## Regulator of chromosome condensation (Rcc1) in Mesocricetus auratus

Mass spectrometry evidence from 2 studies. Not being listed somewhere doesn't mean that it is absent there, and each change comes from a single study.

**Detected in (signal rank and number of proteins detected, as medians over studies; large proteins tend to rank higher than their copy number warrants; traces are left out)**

* BHK-21 cells	rank 890 of 7000 (1 study)
* inferior colliculus	rank 2900 of 5000 (1 study)

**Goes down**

* hamster BHK-21 fibroblast cells | 4 °C cold exposure vs 37 °C | 1.3-fold (n=4)